# Proteins in the detergent-insoluble aggregate fraction of mouse B16F10 melanoma cells carrying a control shRNA (rows 1–225 of 1354)

Mouse B16F10 melanoma cells were transduced with a non-targeting control shRNA. Cells were lysed in a sucrose buffer with mild NP-40 detergent, the soluble cytoplasm was removed by centrifugation, and the remaining pellet was washed in a stronger NP-40 buffer before digestion. The material is an operationally defined insoluble, aggregate-enriched fraction. It serves as the baseline for cells depleted of OSGEP, the enzyme that adds the t6A modification to tRNAs decoding ANN codons.

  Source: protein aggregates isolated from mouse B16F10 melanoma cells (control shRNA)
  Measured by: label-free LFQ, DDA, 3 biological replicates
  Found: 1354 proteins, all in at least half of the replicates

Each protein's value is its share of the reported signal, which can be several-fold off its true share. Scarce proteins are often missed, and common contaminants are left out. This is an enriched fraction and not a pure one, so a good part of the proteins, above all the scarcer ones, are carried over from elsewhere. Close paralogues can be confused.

gene name,protein,abundance (%),known location
Iap,IgE-binding protein,19,
Rps27a,Ubiquitin-ribosomal protein eS31 fusion protein,5,cytoplasm and nucleus
Dhx15,ATP-dependent RNA helicase DHX15,4.1,nucleus and nucleolus
Hspa5,Endoplasmic reticulum chaperone BiP,2.1,endoplasmic reticulum and melanosome
Csnk2a1,Casein kinase II subunit alpha,1.9,nucleus
Eef1a1,Elongation factor 1-alpha 1,1.8,cytoplasm and nucleus
Csnk2b,Casein kinase II subunit beta,1.2,nucleus
Hspa8,Heat shock cognate 71 kDa protein,1.1,cytoplasm and melanosome
Vdac3,Non-selective voltage-gated ion channel VDAC3,0.85,mitochondrion and membrane
Vdac2,Non-selective voltage-gated ion channel VDAC2,0.76,mitochondrion and membrane
Lemd2,LEM domain-containing protein 2,0.69,nucleus and cytoplasm
Rpn1,Dolichyl-diphosphooligosaccharide--protein glycosyltransferase subunit 1,0.64,endoplasmic reticulum
Vdac1,Non-selective voltage-gated ion channel VDAC1,0.59,mitochondrion and cell membrane
Tecr,Very-long-chain enoyl-CoA reductase,0.57,endoplasmic reticulum
Ddost,Dolichyl-diphosphooligosaccharide--protein glycosyltransferase 48 kDa subunit,0.56,endoplasmic reticulum
Slc25a5,ADP/ATP translocase 2,0.56,mitochondrion and membrane
Csnk2a2,Casein kinase II subunit alpha',0.54,nucleus and cytoplasm
Rpl4,Large ribosomal subunit protein uL4,0.5,cytoplasm
Rpl3,Large ribosomal subunit protein uL3,0.5,nucleus and nucleolus
Rpl6,Large ribosomal subunit protein eL6,0.49,cytoplasm and cytosol
Rplp0,Large ribosomal subunit protein uL10,0.47,nucleus and cytoplasm
Banf1,Barrier-to-autointegration factor,0.46,nucleus and chromosome
Rpl30,Large ribosomal subunit protein eL30,0.45,cytoplasm
Rpl9,Large ribosomal subunit protein uL6,0.45,cytoplasm
Rpl7a,Large ribosomal subunit protein eL8,0.45,cytoplasm
Rpl35,Large ribosomal subunit protein uL29,0.44,cytoplasm
Rpl7,Large ribosomal subunit protein uL30,0.44,cytoplasm
Rpl15,Large ribosomal subunit protein eL15,0.42,cytoplasm
Rpl14,Large ribosomal subunit protein eL14,0.41,cytoplasm
Rpl27a,Large ribosomal subunit protein uL15,0.39,cytoplasm
Rpl22,Large ribosomal subunit protein eL22,0.38,cytoplasm
Gapdh,Glyceraldehyde-3-phosphate dehydrogenase,0.38,cytoplasm and cytosol
Rpl13,Large ribosomal subunit protein eL13,0.38,cytoplasm
Rpl26,Large ribosomal subunit protein uL24,0.36,cytoplasm
Rpl23a,Large ribosomal subunit protein uL23,0.36,cytoplasm and nucleus
Rpl11,Large ribosomal subunit protein uL5,0.35,nucleus and nucleolus
Cltc,Clathrin heavy chain 1,0.35,cytoplasmic vesicle membrane and membrane
Rpl18,Large ribosomal subunit protein eL18,0.34,cytoplasm and cytosol
Hist1h2af/Hist2h2aa1/H2aj/…,Histone H2A type 1-F,0.34,nucleus and chromosome
Ostc,Oligosaccharyltransferase complex subunit OSTC,0.34,endoplasmic reticulum and membrane
Ssr1,Translocon-associated protein subunit alpha,0.34,endoplasmic reticulum
Actb/Actg1,"Actin, cytoplasmic 1",0.34,cytoplasm and cytoskeleton
Rpl12,Large ribosomal subunit protein uL11,0.33,cytoplasm
Rpl17,Large ribosomal subunit protein uL22,0.33,cytoplasm
Rpl21,Large ribosomal subunit protein eL21,0.33,cytoplasm and cytosol
H4c1,Histone H4,0.32,nucleus and chromosome
Rps25,Small ribosomal subunit protein eS25,0.31,cytoplasm
Rpl8,Large ribosomal subunit protein uL2,0.31,cytoplasm
H2bc4/H2bc9/H2bc7/…,Histone H2B type 1-C/E/G,0.31,nucleus and chromosome
Rpl27,Large ribosomal subunit protein eL27,0.3,cytoplasm and cytosol
Tubb4b/Tubb4a,Tubulin beta-4B chain,0.3,cytoplasm and cytoskeleton
Rpl10/Rpl10l,Large ribosomal subunit protein uL16,0.29,cytoplasm
Spcs2,Signal peptidase complex subunit 2,0.29,endoplasmic reticulum
Rack1,Small ribosomal subunit protein RACK1,0.28,cell membrane and cytoplasm
Phb1,Prohibitin 1,0.28,mitochondrion and nucleus
Tmpo,"Lamina-associated polypeptide 2, isoforms alpha/zeta",0.27,nucleus and chromosome
Mlf2,Myeloid leukemia factor 2,0.27,cytoplasm and nucleus
Rpl10a,Large ribosomal subunit protein uL1,0.27,cytoplasm
Rpl38,Large ribosomal subunit protein eL38,0.27,cytoplasm
Mtco2,Cytochrome c oxidase subunit 2,0.26,mitochondrion
Sec62,Translocation protein SEC62,0.26,endoplasmic reticulum
Rpl23,Large ribosomal subunit protein uL14,0.25,cytoplasm
Rpl13a,Large ribosomal subunit protein uL13,0.25,cytoplasm
Lrrc59,Leucine-rich repeat-containing protein 59,0.25,microsome membrane and endoplasmic reticulum
Prdx4,Peroxiredoxin-4,0.25,cytoplasm and endoplasmic reticulum
Rpl31,Large ribosomal subunit protein eL31,0.24,cytoplasm
Plp1,Myelin proteolipid protein,0.23,cell membrane and myelin membrane
Rps7,Small ribosomal subunit protein eS7,0.23,cytoplasm and cytoskeleton
Rpn2,Dolichyl-diphosphooligosaccharide--protein glycosyltransferase subunit 2,0.23,endoplasmic reticulum
Prdx1,Peroxiredoxin-1,0.23,cytoplasm
Pabpc1,Polyadenylate-binding protein 1,0.23,cytoplasm and stress granule
Rpl24,Large ribosomal subunit protein eL24,0.22,cytoplasm
Rps23,Small ribosomal subunit protein uS12,0.22,cytoplasm and cytosol
Fkbp15,FK506-binding protein 15,0.22,cytoplasm and cell projection
Rps3a,Small ribosomal subunit protein eS1,0.22,cytoplasm and nucleus
Rps8,Small ribosomal subunit protein eS8,0.21,cytoplasm and membrane
Rps13,Small ribosomal subunit protein uS15,0.21,cytoplasm and nucleus
Rps10,Small ribosomal subunit protein eS10,0.21,cytoplasm and nucleus
Aup1,Lipid droplet-regulating VLDL assembly factor AUP1,0.21,endoplasmic reticulum and lipid droplet
Rpl5,Large ribosomal subunit protein uL18,0.2,cytoplasm and nucleus
Pmel,Melanocyte protein PMEL,0.2,endoplasmic reticulum and Golgi
Sqstm1,Sequestosome-1,0.2,cytoplasmic vesicle and autophagosome
Rps28,Small ribosomal subunit protein eS28,0.2,cytoplasm and cytosol
Rps4x,Small ribosomal subunit protein eS4,0.19,cytoplasm and nucleus
Rpl34,Large ribosomal subunit protein eL34,0.19,cytoplasm and cytosol
Cep131,Centrosomal protein of 131 kDa,0.19,cytoplasm and cytoskeleton
Rpl32,Large ribosomal subunit protein eL32,0.19,cytoplasm
Pcm1,Pericentriolar material 1 protein,0.19,cytoplasm and cytoskeleton
Soat1,Sterol O-acyltransferase 1,0.18,endoplasmic reticulum
Acta1/Actc1/Acta2/…,"Actin, alpha skeletal muscle",0.18,cytoplasm and cytoskeleton
Pkm,Pyruvate kinase PKM,0.18,cytoplasm and nucleus
Spcs1,Signal peptidase complex subunit 1,0.17,endoplasmic reticulum
Vapa,Vesicle-associated membrane protein-associated protein A,0.17,endoplasmic reticulum and cell membrane
Serpinh1,Serpin H1,0.17,endoplasmic reticulum
Eef2,Elongation factor 2,0.17,cytoplasm and nucleus
Rhbdd1,Rhomboid-related protein 4,0.17,endoplasmic reticulum and mitochondrion
Rpl28,Large ribosomal subunit protein eL28,0.17,cytoplasm
Ddx5,Probable ATP-dependent RNA helicase DDX5,0.17,nucleus and nucleolus
Rps26,Small ribosomal subunit protein eS26,0.17,cytoplasm and cytosol
Washc4,WASH complex subunit 4,0.17,early endosome
Stt3b,Dolichyl-diphosphooligosaccharide--protein glycosyltransferase subunit STT3B,0.17,endoplasmic reticulum
Rps11,Small ribosomal subunit protein uS17,0.17,cytoplasm and nucleus
Rpl18a,Large ribosomal subunit protein eL20,0.16,cytoplasm
Rps18,Small ribosomal subunit protein uS13,0.16,cytoplasm
Hsp90ab1,Heat shock protein HSP 90-beta,0.16,cytoplasm and melanosome
Ssr4,Translocon-associated protein subunit delta,0.16,endoplasmic reticulum
Tubb5,Tubulin beta-5 chain,0.16,cytoplasm and cytoskeleton
Stt3a,Dolichyl-diphosphooligosaccharide--protein glycosyltransferase subunit STT3A,0.16,endoplasmic reticulum
Ppib,Peptidyl-prolyl cis-trans isomerase B,0.16,endoplasmic reticulum and melanosome
Tuba1b/Tuba4a,Tubulin alpha-1B chain,0.16,cytoplasm and cytoskeleton
Rps14,Small ribosomal subunit protein uS11,0.16,cytoplasm and nucleus
Rpl35a,Large ribosomal subunit protein eL33,0.15,cytoplasm
Cox6b1,Cytochrome c oxidase subunit 6B1,0.15,mitochondrion
Wrnip1,ATPase WRNIP1,0.15,nucleus and cytoplasm
Hacd2,Very-long-chain (3R)-3-hydroxyacyl-CoA dehydratase 2,0.15,endoplasmic reticulum
Emc8,ER membrane protein complex subunit 8,0.15,endoplasmic reticulum
Cmtr1,Cap-specific mRNA (nucleoside-2'-O-)-methyltransferase 1,0.15,nucleus
Abcd3,ATP-binding cassette sub-family D member 3,0.15,peroxisome
Dnajc3,DnaJ homolog subfamily C member 3,0.15,endoplasmic reticulum
Pdia6,Protein disulfide-isomerase A6,0.15,endoplasmic reticulum and cell membrane
Emc7,Endoplasmic reticulum membrane protein complex subunit 7,0.15,endoplasmic reticulum
Rps2,Small ribosomal subunit protein uS5,0.15,cytoplasm and nucleus
Rpl36,Large ribosomal subunit protein eL36,0.15,cytoplasm and cytosol
Ptbp1,Polypyrimidine tract-binding protein 1,0.14,nucleus
Ccdc167,Coiled-coil domain-containing protein 167,0.14,membrane
Fau,Ubiquitin-like FUBI-ribosomal protein eS30 fusion protein,0.14,nucleus and cytoplasm
Emc1,ER membrane protein complex subunit 1,0.14,endoplasmic reticulum
Gdi2,Rab GDP dissociation inhibitor beta,0.14,cytoplasm and membrane
Rps15a,Small ribosomal subunit protein uS8,0.14,cytoplasm and nucleus
Ncl,Nucleolin,0.14,nucleus and nucleolus
Atp2a2,Sarcoplasmic/endoplasmic reticulum calcium ATPase 2,0.14,endoplasmic reticulum and sarcoplasmic reticulum membrane
Rplp2,Large ribosomal subunit protein P2,0.13,
Cox5a,"Cytochrome c oxidase subunit 5A, mitochondrial",0.13,mitochondrion
Pcbp1,Poly(rC)-binding protein 1,0.13,nucleus and cytoplasm
Rps27l,Small ribosomal subunit protein eS27-like,0.13,
Spcs3,Signal peptidase complex subunit 3,0.13,endoplasmic reticulum
Pip4p2,"Type 2 phosphatidylinositol 4,5-bisphosphate 4-phosphatase",0.13,late endosome membrane and lysosome
Rps16,Small ribosomal subunit protein uS9,0.13,cytoplasm and nucleus
Rps6,Small ribosomal subunit protein eS6,0.13,cytoplasm and nucleus
Hacd3,Very-long-chain (3R)-3-hydroxyacyl-CoA dehydratase 3,0.13,endoplasmic reticulum
Dhcr7,7-dehydrocholesterol reductase,0.12,endoplasmic reticulum
Serbp1,SERPINE1 mRNA-binding protein 1,0.12,cytoplasm and nucleus
Dnajb6,DnaJ homolog subfamily B member 6,0.12,cytoplasm and perinuclear region
Lbr,Delta(14)-sterol reductase LBR,0.12,nucleus and cytoplasm
Mtch2,Mitochondrial carrier homolog 2,0.12,mitochondrion
Rps19,Small ribosomal subunit protein eS19,0.12,cytoplasm and nucleus
Tmco1,Calcium load-activated calcium channel,0.12,endoplasmic reticulum and Golgi
Ccdc47,PAT complex subunit CCDC47,0.12,endoplasmic reticulum and rough endoplasmic reticulum membrane
Rtcb,RNA-splicing ligase RtcB homolog,0.12,nucleus and cytoplasm
Emc10,ER membrane protein complex subunit 10,0.11,secreted and endoplasmic reticulum
Lmf1,Lipase maturation factor 1,0.11,endoplasmic reticulum
Mov10,Putative helicase MOV-10,0.11,cytoplasm and p-body
Rpl19,Large ribosomal subunit protein eL19,0.11,cytoplasm
Rps20,Small ribosomal subunit protein uS10,0.11,cytoplasm
Mgst1,Microsomal glutathione S-transferase 1,0.11,endoplasmic reticulum and mitochondrion
Elavl1,ELAV-like protein 1,0.11,cytoplasm and nucleus
Hnrnpm,Heterogeneous nuclear ribonucleoprotein M,0.11,nucleus
G3bp1,Ras GTPase-activating protein-binding protein 1,0.11,cytoplasm and cytosol
Ppia,Peptidyl-prolyl cis-trans isomerase A,0.11,cytoplasm and secreted
Phb2,Prohibitin-2,0.11,mitochondrion and cytoplasm
Fus,RNA-binding protein FUS,0.11,nucleus
Mmgt1,ER membrane protein complex subunit 5,0.1,endoplasmic reticulum and Golgi
Cox4i1,"Cytochrome c oxidase subunit 4 isoform 1, mitochondrial",0.1,mitochondrion
Slc25a4,ADP/ATP translocase 1,0.1,mitochondrion and membrane
Rps17,Small ribosomal subunit protein eS17,0.1,cytoplasm and nucleus
Sgpl1,Sphingosine-1-phosphate lyase 1,0.1,endoplasmic reticulum
Ddx3x/D1Pas1,ATP-dependent RNA helicase DDX3X,0.1,cell membrane and nucleus
Mtch1,Mitochondrial carrier homolog 1,0.1,mitochondrion
Rps3,Small ribosomal subunit protein uS3,0.1,cytoplasm and nucleus
Srp9,Signal recognition particle 9 kDa protein,0.1,cytoplasm
Rplp1,Large ribosomal subunit protein P1,0.1,
Rpl37a,Large ribosomal subunit protein eL43,0.1,cytoplasm
Ptrh2,"Peptidyl-tRNA hydrolase 2, mitochondrial",0.1,mitochondrion
Rbm3,RNA-binding protein 3,0.1,nucleus and cytoplasm
Lmf2,Lipase maturation factor 2,0.099,endoplasmic reticulum
Csnk1d,Casein kinase I isoform delta,0.098,cytoplasm and nucleus
Cox6a1,"Cytochrome c oxidase subunit 6A1, mitochondrial",0.098,mitochondrion
Ubc/Ubb/Uba52,Polyubiquitin-C,0.098,cytoplasm and nucleus
Rps12,Small ribosomal subunit protein eS12,0.098,nucleus and nucleolus
RTRAF,"RNA transcription, translation and transport factor protein",0.096,nucleus and cytoplasm
Gpnmb,Transmembrane glycoprotein NMB,0.095,cell membrane and melanosome membrane
Tmtc3,Protein O-mannosyl-transferase TMTC3,0.095,membrane and endoplasmic reticulum
Hnrnpa2b1,Heterogeneous nuclear ribonucleoproteins A2/B1,0.095,nucleus and nucleoplasm
Emc2,ER membrane protein complex subunit 2,0.095,endoplasmic reticulum
Clcn4,H(+)/Cl(-) exchange transporter 4,0.093,early endosome membrane and late endosome membrane
Actr2,Actin-related protein 2,0.092,cytoplasm and cytoskeleton
Hmgb2,High mobility group protein B2,0.091,nucleus and chromosome
Tln1,Talin-1,0.089,cell projection and ruffle membrane
Rpsa,Small ribosomal subunit protein uS2,0.089,cell membrane and cytoplasm
Dhrs7b,Dehydrogenase/reductase SDR family member 7B,0.089,endoplasmic reticulum
Ndufa4,Cytochrome c oxidase subunit NDUFA4,0.087,mitochondrion
Bcap31,B-cell receptor-associated protein 31,0.087,endoplasmic reticulum
Snd1,Staphylococcal nuclease domain-containing protein 1,0.086,cytoplasm and nucleus
Hspa9,"Stress-70 protein, mitochondrial",0.086,mitochondrion and nucleus
Hnrnpa3,Heterogeneous nuclear ribonucleoprotein A3,0.086,nucleus
Agpat5,1-acyl-sn-glycerol-3-phosphate acyltransferase epsilon,0.086,endoplasmic reticulum and nucleus
Sec11a,Signal peptidase complex catalytic subunit SEC11A,0.084,endoplasmic reticulum
Srsf3,Serine/arginine-rich splicing factor 3,0.082,nucleus and cytoplasm
Rps24,Small ribosomal subunit protein eS24,0.082,cytoplasm and nucleus
Vapb,Vesicle-associated membrane protein-associated protein B,0.082,endoplasmic reticulum
Rps9,Small ribosomal subunit protein uS4,0.082,cytoplasm and nucleus
Parp12,Protein mono-ADP-ribosyltransferase PARP12,0.082,nucleus and Golgi
Pcbp2,Poly(rC)-binding protein 2,0.081,nucleus and cytoplasm
Tmed10,Transmembrane emp24 domain-containing protein 10,0.08,endoplasmic reticulum and Golgi
Nedd4,E3 ubiquitin-protein ligase NEDD4,0.08,cytoplasm and nucleus
Ybx1,Y-box-binding protein 1,0.08,cytoplasm and nucleus
Ddx1,ATP-dependent RNA helicase DDX1,0.08,nucleus and cytoplasm
Magt1,Dolichyl-diphosphooligosaccharide--protein glycosyltransferase subunit MAGT1,0.079,cell membrane and endoplasmic reticulum
Mib1,E3 ubiquitin-protein ligase MIB1,0.079,cytoplasm and cytoskeleton
Eif4a1,Eukaryotic initiation factor 4A-I,0.079,cytoplasm and perinuclear region
Pigk,GPI-anchor transamidase,0.079,endoplasmic reticulum
Smpd4,Sphingomyelin phosphodiesterase 4,0.079,endoplasmic reticulum and Golgi
Npm1,Nucleophosmin,0.078,nucleus and nucleolus
Tmem43,Transmembrane protein 43,0.078,endoplasmic reticulum and nucleus
Rpl22l1,Ribosomal protein eL22-like 1,0.078,
Pa2g4,Proliferation-associated protein 2G4,0.078,cytoplasm and nucleus
Atp5f1a,"ATP synthase F(1) complex subunit alpha, mitochondrial",0.078,mitochondrion and cell membrane
Ubtf,Nucleolar transcription factor 1,0.077,nucleus and nucleolus
Pigs,GPI-anchor transamidase component PIGS,0.077,endoplasmic reticulum
Ubash3b,Ubiquitin-associated and SH3 domain-containing protein B,0.076,cytoplasm and nucleus
Sptlc2,Serine palmitoyltransferase 2,0.074,endoplasmic reticulum
Rps5,Small ribosomal subunit protein uS7,0.074,cytoplasm and nucleus
Pigt,GPI-anchor transamidase component PIGT,0.073,endoplasmic reticulum
Emc3,ER membrane protein complex subunit 3,0.072,endoplasmic reticulum
Copa,Coatomer subunit alpha,0.072,cytoplasm and Golgi

The top entry is the IgE-binding protein encoded by intracisternal A-particle endogenous retroviral elements, which are strongly expressed in B16 cells. Many large ribosomal subunit proteins, ER translocon and oligosaccharyltransferase subunits (Rpn1, Ddost, Ostc, Ssr1) and mitochondrial VDAC channels rank near the top. This indicates the pellet also carries ribosomes and membranes, so it is a crude insoluble fraction rather than purified aggregates.